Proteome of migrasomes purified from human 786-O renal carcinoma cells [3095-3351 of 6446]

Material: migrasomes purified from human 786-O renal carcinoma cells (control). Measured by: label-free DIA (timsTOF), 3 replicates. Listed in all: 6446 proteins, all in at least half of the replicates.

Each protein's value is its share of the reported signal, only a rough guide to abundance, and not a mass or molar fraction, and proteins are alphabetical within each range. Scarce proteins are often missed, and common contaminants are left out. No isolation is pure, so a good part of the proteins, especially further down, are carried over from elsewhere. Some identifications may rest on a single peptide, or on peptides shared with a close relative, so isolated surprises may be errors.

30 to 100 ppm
AARSD1 (Alanyl-tRNA editing protein Aarsd1): usual location: cytoplasm
ACTR1B (Beta-centractin): usual location: cytoplasm and cytoskeleton
ADGB (Androglobin): usual location: cell projection and cilium
ADGRG6 (Adhesion G-protein coupled receptor G6): usual location: cell membrane
AFAP1 (Actin filament-associated protein 1): usual location: cytoplasm and cytoskeleton
AGFG1 (Arf-GAP domain and FG repeat-containing protein 1): usual location: nucleus and cytoplasmic vesicle
AHNAK2 (Protein AHNAK2): usual location: nucleus
ARFGEF1 (Brefeldin A-inhibited guanine nucleotide-exchange protein 1): usual location: cytoplasm and perinuclear region
ARFIP1 (Arfaptin-1): usual location: Golgi
ARHGDIB (Rho GDP-dissociation inhibitor 2): usual location: cytoplasm and cytosol
ARHGEF40 (Rho guanine nucleotide exchange factor 40): usual location: cytoplasm
ARL2 (ADP-ribosylation factor-like protein 2): usual location: mitochondrion and cytoplasm
ARSL (Arylsulfatase L): usual location: Golgi
ARV1 (Protein ARV1): usual location: endoplasmic reticulum
ASAP2 (Arf-GAP with SH3 domain, ANK repeat and PH domain-containing protein 2): usual location: cytoplasm and Golgi
ATG13 (Autophagy-related protein 13): usual location: cytoplasm and cytosol
ATP1A2 (Sodium/potassium-transporting ATPase subunit alpha-2): usual location: membrane and cell membrane
ATP2C1 (Calcium-transporting ATPase type 2C member 1): usual location: Golgi
B3GALT6 (Beta-1,3-galactosyltransferase 6): usual location: Golgi
B4GALT5 (Beta-1,4-galactosyltransferase 5): usual location: Golgi
BMPR2 (Bone morphogenetic protein receptor type-2): usual location: cell membrane
CACNA2D1 (Voltage-dependent calcium channel subunit alpha-2/delta-1): usual location: membrane and cell membrane
CASTOR1 (Cytosolic arginine sensor for mTORC1 subunit 1): usual location: cytoplasm and cytosol
CBS (Cystathionine beta-synthase): usual location: cytoplasm and nucleus
CCDC6 (Coiled-coil domain-containing protein 6): usual location: cytoplasm and cytoskeleton
CCDC88A (Girdin): usual location: cell membrane and cytoplasm
CCN2 (CCN family member 2): usual location: secreted and extracellular space
CD109 (CD109 antigen): usual location: cell membrane
CDC45 (Cell division control protein 45 homolog): usual location: nucleus and chromosome
CDK5RAP3 (CDK5 regulatory subunit-associated protein 3): usual location: endoplasmic reticulum and cytoplasm
CDS2 (Phosphatidate cytidylyltransferase 2): usual location: endoplasmic reticulum
CES2 (Cocaine esterase): usual location: endoplasmic reticulum
CETN2 (Centrin-2): usual location: cytoplasm and cytoskeleton
CHD2 (Chromodomain-helicase-DNA-binding protein 2): usual location: nucleus
CHST12 (Carbohydrate sulfotransferase 12): usual location: Golgi
CHST14 (Carbohydrate sulfotransferase 14): usual location: Golgi
CIAO1 (Probable cytosolic iron-sulfur protein assembly protein CIAO1): usual location: cytoplasm
CLINT1 (Clathrin interactor 1): usual location: cytoplasm and perinuclear region
CLPB (Mitochondrial disaggregase): usual location: mitochondrion
CNNM4 (Metal transporter CNNM4): usual location: cell membrane
COPS8 (COP9 signalosome complex subunit 8): usual location: cytoplasm and nucleus
COQ6 (Ubiquinone biosynthesis monooxygenase COQ6, mitochondrial): usual location: mitochondrion and Golgi
CORO7 (Coronin-7): usual location: Golgi and cytoplasmic vesicle
CRIM1 (Cysteine-rich motor neuron 1 protein): usual location: secreted and cell membrane
CSNK1D/CSNK1E (Casein kinase I isoform delta): usual location: cytoplasm and nucleus
CSRP2 (Cysteine and glycine-rich protein 2): usual location: nucleus
CYFIP2 (Cytoplasmic FMR1-interacting protein 2): usual location: cytoplasm and nucleus
CYP20A1 (Cytochrome P450 20A1): usual location: membrane
DAAM1 (Disheveled-associated activator of morphogenesis 1): usual location: cytoplasm and cytoskeleton
DCUN1D3 (DCN1-like protein 3): usual location: cell membrane and cytoplasm
DHX57 (Putative ATP-dependent RNA helicase DHX57)
DMAC2 (Distal membrane-arm assembly complex protein 2): usual location: mitochondrion
DNAAF5 (Dynein axonemal assembly factor 5): usual location: cytoplasm and dynein axonemal particle
DNASE2 (Deoxyribonuclease-2-alpha): usual location: lysosome
E2F4 (Transcription factor E2F4): usual location: nucleus
ECHDC1 (Ethylmalonyl-CoA decarboxylase): usual location: cytoplasm and cytosol
EIF4E (Eukaryotic translation initiation factor 4E): usual location: cytoplasm and p-body
ELOVL2 (Very long chain fatty acid elongase 2): usual location: endoplasmic reticulum
ENSA (Alpha-endosulfine): usual location: cytoplasm
EPHB1 (Ephrin type-B receptor 1): usual location: cell membrane and early endosome membrane
EPPK1 (Epiplakin): usual location: cytoplasm and cytoskeleton
EPS15L1 (Epidermal growth factor receptor substrate 15-like 1): usual location: cell membrane and nucleus
ERC1 (ELKS/Rab6-interacting/CAST family member 1): usual location: cytoplasm and cytoskeleton
EXOC6 (Exocyst complex component 6): usual location: cytoplasm and perinuclear region
FAM114A1 (Protein NOXP20): usual location: cytoplasm
FAM120C (Constitutive coactivator of PPAR-gamma-like protein 2)
FAM3C (Protein FAM3C): usual location: secreted and cytoplasmic vesicle
FAS (Tumor necrosis factor receptor superfamily member 6): usual location: cell membrane and membrane raft
FBXO30 (F-box only protein 30)
FDX1 (Adrenodoxin, mitochondrial): usual location: mitochondrion
FDX2 (Ferredoxin-2, mitochondrial): usual location: mitochondrion
FKBP5 (Peptidyl-prolyl cis-trans isomerase FKBP5): usual location: cytoplasm and nucleus
FMNL3 (Formin-like protein 3): usual location: cytoplasm and cell membrane
FUT4 (Alpha-(1,3)-fucosyltransferase 4): usual location: Golgi
FZD6 (Frizzled-6): usual location: membrane and cell membrane
GMPPA (Mannose-1-phosphate guanylyltransferase regulatory subunit alpha): usual location: cytoplasm
GNA14 (Guanine nucleotide-binding protein subunit alpha-14)
GNAQ (Guanine nucleotide-binding protein G(q) subunit alpha): usual location: cell membrane and Golgi
GNB3 (Guanine nucleotide-binding protein G(I)/G(S)/G(T) subunit beta-3)
GNPTG (N-acetylglucosamine-1-phosphotransferase subunit gamma): usual location: secreted and Golgi
GPSM1 (G-protein-signaling modulator 1): usual location: cytoplasm and cytosol
GRK3 (G protein-coupled receptor kinase 3): usual location: postsynapse and presynapse
GSS (Glutathione synthetase)
GTF2I (General transcription factor II-I): usual location: cytoplasm and nucleus
GTPBP8 (GTP-binding protein 8)
GUSB (Beta-glucuronidase): usual location: lysosome
H1-2 (Histone H1.2): usual location: nucleus and chromosome
HAUS5 (HAUS augmin-like complex subunit 5): usual location: cytoplasm and cytoskeleton
HAUS8 (HAUS augmin-like complex subunit 8): usual location: cytoplasm and cytoskeleton
HELZ2 (3'-5' exoribonuclease HELZ2): usual location: cytoplasm
HERC4 (Probable E3 ubiquitin-protein ligase HERC4): usual location: cytoplasm and cytosol
HEXA (Beta-hexosaminidase subunit alpha): usual location: lysosome
HEXB (Beta-hexosaminidase subunit beta): usual location: lysosome and cytoplasmic vesicle
HIP1R (Huntingtin-interacting protein 1-related protein): usual location: cytoplasm and perinuclear region
HMBS (Porphobilinogen deaminase): usual location: cytoplasm and cytosol
HNRNPC (Heterogeneous nuclear ribonucleoproteins C1/C2): usual location: nucleus
HNRNPH3 (Heterogeneous nuclear ribonucleoprotein H3): usual location: nucleus
HOOK3 (Protein Hook homolog 3): usual location: cytoplasm and cytoskeleton
HS6ST3 (Heparan-sulfate 6-O-sulfotransferase 3): usual location: membrane
HSPBP1 (Hsp70-binding protein 1)
IL17RA (Interleukin-17 receptor A): usual location: cell membrane and secreted
ITGB8 (Integrin beta-8): usual location: cell membrane
ITPR2 (Inositol 1,4,5-trisphosphate-gated calcium channel ITPR2): usual location: endoplasmic reticulum and cytoplasmic vesicle
KCTD10 (BTB/POZ domain-containing adapter for CUL3-mediated RhoA degradation protein 3): usual location: nucleus
KEAP1 (Kelch-like ECH-associated protein 1): usual location: cytoplasm and nucleus
KHSRP (Far upstream element-binding protein 2): usual location: nucleus and cytoplasm
KIDINS220 (Kinase D-interacting substrate of 220 kDa): usual location: membrane and late endosome
KIF20A (Kinesin-like protein KIF20A): usual location: Golgi and cytoplasm
KIF3B (Kinesin-like protein KIF3B): usual location: cytoplasm and cytoskeleton
L3HYPDH (Trans-3-hydroxy-L-proline dehydratase)
LATS2 (Serine/threonine-protein kinase LATS2): usual location: cytoplasm and cytoskeleton
LGMN (Legumain): usual location: lysosome
LLPH (Protein LLP homolog): usual location: nucleus and nucleolus
LUC7L3 (Luc7-like protein 3): usual location: nucleus
MAP2K7 (Dual specificity mitogen-activated protein kinase kinase 7): usual location: nucleus and cytoplasm
MAP3K7 (Mitogen-activated protein kinase kinase kinase 7): usual location: cytoplasm and cell membrane
MASTL (Serine/threonine-protein kinase greatwall): usual location: cytoplasm and cytoskeleton
MBNL2 (Muscleblind-like protein 2): usual location: nucleus and cytoplasm
MCM2 (DNA replication licensing factor MCM2): usual location: nucleus and chromosome
METAP2 (Methionine aminopeptidase 2): usual location: cytoplasm
MFSD8 (Major facilitator superfamily domain-containing protein 8): usual location: endosome membrane and lysosome
MRM1 (rRNA methyltransferase 1, mitochondrial): usual location: mitochondrion
MRPS10 (Small ribosomal subunit protein uS10m): usual location: mitochondrion
MRPS30 (Large ribosomal subunit protein mL65): usual location: mitochondrion
MT-ND5 (NADH-ubiquinone oxidoreductase chain 5): usual location: mitochondrion
MTRR (Methionine synthase reductase): usual location: cytoplasm
MTX3 (Metaxin-3): usual location: mitochondrion
MYO5A (Unconventional myosin-Va)
NDUFA10 (NADH dehydrogenase [ubiquinone] 1 alpha subcomplex subunit 10, mitochondrial): usual location: mitochondrion
NDUFAF3 (NADH dehydrogenase [ubiquinone] 1 alpha subcomplex assembly factor 3): usual location: nucleus and mitochondrion
NEK9 (Serine/threonine-protein kinase Nek9): usual location: cytoplasm and nucleus
NETO2 (Neuropilin and tolloid-like protein 2): usual location: membrane
NFKB2 (Nuclear factor NF-kappa-B p100 subunit): usual location: nucleus and cytoplasm
NFKBIE (NF-kappa-B inhibitor epsilon): usual location: cytoplasm
NLE1 (Notchless protein homolog 1): usual location: nucleus and nucleolus
NOL11 (Nucleolar protein 11): usual location: nucleus and nucleolus
NOTCH2NLB/NOTCH2NLC/NOTCH2NLA (Notch homolog 2 N-terminal-like protein B): usual location: secreted
NPM3 (Nucleoplasmin-3): usual location: nucleus and nucleolus
NQO2 (Ribosyldihydronicotinamide dehydrogenase [quinone]): usual location: cytoplasm
NTNG1 (Netrin-G1): usual location: cell membrane
NUDT12 (NAD-capped RNA hydrolase NUDT12): usual location: cytoplasm and peroxisome
NUP37 (Nucleoporin Nup37): usual location: chromosome and centromere
OBSL1 (Obscurin-like protein 1): usual location: cytoplasm and cytoskeleton
ORAI1 (Calcium release-activated calcium channel protein 1): usual location: cell membrane and basolateral cell membrane
OSBPL10 (Oxysterol-binding protein-related protein 10): usual location: cytoplasm and cytoskeleton
OSBPL8 (Oxysterol-binding protein-related protein 8): usual location: endoplasmic reticulum and nucleus
OSGEPL1 (tRNA N6-adenosine threonylcarbamoyltransferase, mitochondrial): usual location: mitochondrion
OSTF1 (Osteoclast-stimulating factor 1): usual location: cytoplasm
OTUB2 (Ubiquitin thioesterase OTUB2)
OTUD6B (Deubiquitinase OTUD6B)
OTULIN (Ubiquitin thioesterase otulin): usual location: cytoplasm
PAFAH1B3 (Platelet-activating factor acetylhydrolase IB subunit alpha1): usual location: cytoplasm
PAIP1 (Polyadenylate-binding protein-interacting protein 1): usual location: cytoplasm
PAWR (PRKC apoptosis WT1 regulator protein): usual location: cytoplasm and nucleus
PDCD1LG2 (Programmed cell death 1 ligand 2): usual location: secreted and endomembrane system
PDCD2L (Programmed cell death protein 2-like)
PDE6D (Retinal rod rhodopsin-sensitive cGMP 3',5'-cyclic phosphodiesterase subunit delta): usual location: cytoplasm and cytosol
PDZD8 (PDZ domain-containing protein 8): usual location: endoplasmic reticulum
PHLDB2 (Pleckstrin homology-like domain family B member 2): usual location: cytoplasm and cell cortex
PLEKHN1 (Pleckstrin homology domain-containing family N member 1): usual location: cell membrane and mitochondrion
PLSCR1 (Phospholipid scramblase 1): usual location: cell membrane and nucleus
PMVK (Phosphomevalonate kinase): usual location: cytoplasm and cytosol
PNKD (Probable thioesterase PNKD): usual location: cell membrane and mitochondrion
PNPLA8 (Calcium-independent phospholipase A2-gamma): usual location: endoplasmic reticulum and mitochondrion
PNPO (Pyridoxine-5'-phosphate oxidase)
PPIE (Peptidyl-prolyl cis-trans isomerase E): usual location: nucleus
PPP1R13L (RelA-associated inhibitor): usual location: cytoplasm and nucleus
PPP2CB (Serine/threonine-protein phosphatase 2A catalytic subunit beta isoform): usual location: cytoplasm and nucleus
PPP2R1B (Serine/threonine-protein phosphatase 2A 65 kDa regulatory subunit A beta isoform)
PPP5C (Serine/threonine-protein phosphatase 5): usual location: nucleus and cytoplasm
PREPL (Prolyl endopeptidase-like): usual location: cytoplasm and cytosol
PRKAR2A (cAMP-dependent protein kinase type II-alpha regulatory subunit): usual location: cytoplasm and cell membrane
PRKCQ (Protein kinase C theta type): usual location: cytoplasm and cell membrane
PRKRA (Interferon-inducible double-stranded RNA-dependent protein kinase activator A): usual location: cytoplasm and perinuclear region
PRXL2B (Prostamide/prostaglandin F synthase): usual location: cytoplasm and cytosol
PSD3 (PH and SEC7 domain-containing protein 3): usual location: cell membrane and cell projection
PSMB3 (Proteasome subunit beta type-3): usual location: cytoplasm and nucleus
PSME4 (Proteasome activator complex subunit 4): usual location: cytoplasm and cytosol
PTGR3 (Prostaglandin reductase 3): usual location: peroxisome
PTPN23 (Tyrosine-protein phosphatase non-receptor type 23): usual location: nucleus and cytoplasm
PTPRM (Receptor-type tyrosine-protein phosphatase mu): usual location: cell membrane
PXK (PX domain-containing protein kinase-like protein): usual location: cytoplasm and cell membrane
QDPR (Dihydropteridine reductase)
RAB11A (Ras-related protein Rab-11A): usual location: cell membrane and endosome membrane
RAB24 (Ras-related protein Rab-24): usual location: cytoplasm and cytosol
RAB29 (Ras-related protein Rab-7L1): usual location: cell membrane and cytoplasm
RAB5IF (GEL complex subunit OPTI): usual location: endoplasmic reticulum and mitochondrion
RAD50 (DNA repair protein RAD50): usual location: nucleus and chromosome
RBMX (RNA-binding motif protein, X chromosome): usual location: nucleus
REPS1 (RalBP1-associated Eps domain-containing protein 1): usual location: membrane and clathrin-coated pit
RFC2 (Replication factor C subunit 2): usual location: nucleus
RFFL (E3 ubiquitin-protein ligase rififylin): usual location: cytoplasm and cytosol
RHOC (Rho-related GTP-binding protein RhoC): usual location: cell membrane and cleavage furrow
RHOQ (Rho-related GTP-binding protein RhoQ): usual location: cytoplasm and cell membrane
RMDN1 (Regulator of microtubule dynamics protein 1): usual location: cytoplasm and cytoskeleton
RNF170 (E3 ubiquitin-protein ligase RNF170): usual location: endoplasmic reticulum
ROBO1 (Roundabout homolog 1): usual location: cell membrane and cell projection
RPRD1B (Regulation of nuclear pre-mRNA domain-containing protein 1B): usual location: nucleus
RPS23 (Small ribosomal subunit protein uS12): usual location: cytoplasm and cytosol
SAMD9 (Sterile alpha motif domain-containing protein 9): usual location: cytoplasm
SART3 (Spliceosome associated factor 3, U4/U6 recycling protein): usual location: nucleus and nucleoplasm
SEC24B (Protein transport protein Sec24B): usual location: cytoplasmic vesicle and copii-coated vesicle membrane
SGMS2 (Phosphatidylcholine:ceramide cholinephosphotransferase 2): usual location: cell membrane and Golgi
SH3BP5L (SH3 domain-binding protein 5-like)
SHTN1 (Shootin-1): usual location: perikaryon and cell projection
SLC1A3 (Excitatory amino acid transporter 1): usual location: cell membrane
SLC35F6 (Solute carrier family 35 member F6): usual location: mitochondrion and lysosome
SLC38A1 (Sodium-coupled neutral amino acid symporter 1): usual location: cell membrane
SLC9A7 (Sodium/hydrogen exchanger 7): usual location: Golgi and recycling endosome membrane
SMIM11 (Small integral membrane protein 11): usual location: membrane
SNAP29 (Synaptosomal-associated protein 29): usual location: cytoplasm and Golgi
SOD1 (Superoxide dismutase [Cu-Zn]): usual location: cytoplasm and nucleus
SPART (Spartin): usual location: cytoplasm and midbody
SPDYE5 (Speedy protein E5)
SPTLC3 (Serine palmitoyltransferase 3): usual location: endoplasmic reticulum
SREK1IP1 (Protein SREK1IP1)
SRP19 (Signal recognition particle 19 kDa protein): usual location: cytoplasm and nucleus
STX10 (Syntaxin-10): usual location: Golgi
STX5 (Syntaxin-5): usual location: endoplasmic reticulum and Golgi
SYAP1 (Synapse-associated protein 1): usual location: cytoplasm and perinuclear region
SYNJ2BP (Synaptojanin-2-binding protein): usual location: mitochondrion
TBC1D5 (TBC1 domain family member 5): usual location: endosome membrane and cytoplasmic vesicle
TBC1D9B (TBC1 domain family member 9B): usual location: membrane
TCEA1 (Transcription elongation factor A protein 1): usual location: nucleus
TIMM21 (Mitochondrial import inner membrane translocase subunit Tim21): usual location: mitochondrion
TIMM8A (Mitochondrial import inner membrane translocase subunit Tim8 A): usual location: mitochondrion
TJP2 (Tight junction protein 2): usual location: cell junction and adherens junction
TLL2 (Tolloid-like protein 2): usual location: secreted
TMEM106B (Transmembrane protein 106B): usual location: late endosome membrane and lysosome
TMEM223 (Transmembrane protein 223): usual location: mitochondrion
TMEM38B (Trimeric intracellular cation channel type B): usual location: endoplasmic reticulum
TNFRSF10A (Tumor necrosis factor receptor superfamily member 10A): usual location: cell membrane and membrane raft
TNS1 (Tensin-1): usual location: cell surface and cell junction
TPMT (Thiopurine S-methyltransferase): usual location: cytoplasm
TRAF2 (TNF receptor-associated factor 2): usual location: cytoplasm
TRIM16 (Tripartite motif-containing protein 16): usual location: cytoplasm
TRIOBP (TRIO and F-actin-binding protein): usual location: nucleus and cytoplasm
TSPAN3 (Tetraspanin-3): usual location: membrane
TTI2 (TELO2-interacting protein 2)
TUBGCP2 (Gamma-tubulin complex component 2): usual location: cytoplasm and cytoskeleton
TXNRD2 (Thioredoxin reductase 2, mitochondrial): usual location: mitochondrion
TYK2 (Non-receptor tyrosine-protein kinase TYK2)
UBAP1 (Ubiquitin-associated protein 1): usual location: cytoplasm and cytosol
UBE2Z (Ubiquitin-conjugating enzyme E2 Z): usual location: cytoplasm and nucleus
UBL3 (Ubiquitin-like protein 3): usual location: cell membrane
UBL4A (Ubiquitin-like protein 4A): usual location: cytoplasm and cytosol
UBXN6 (UBX domain-containing protein 6): usual location: cytoplasm and cytosol
UPF3B (Regulator of nonsense transcripts 3B): usual location: nucleus and cytoplasm
USE1 (Vesicle transport protein USE1): usual location: endoplasmic reticulum
USP17L3/USP17L5/USP17L15/… (Ubiquitin carboxyl-terminal hydrolase 17-like protein 3): usual location: nucleus and endoplasmic reticulum
VAC14 (Protein VAC14 homolog): usual location: endosome membrane and microsome membrane
WASHC5 (WASH complex subunit 5): usual location: cytoplasm and cytosol
WDR12 (Ribosome biogenesis protein WDR12): usual location: nucleus and nucleolus
WDR18 (WD repeat-containing protein 18): usual location: nucleus and nucleolus
WDR75 (WD repeat-containing protein 75): usual location: nucleus and nucleolus
ZBTB8A (Zinc finger and BTB domain-containing protein 8A): usual location: nucleus
ZDHHC16 (Palmitoyltransferase ZDHHC16): usual location: endoplasmic reticulum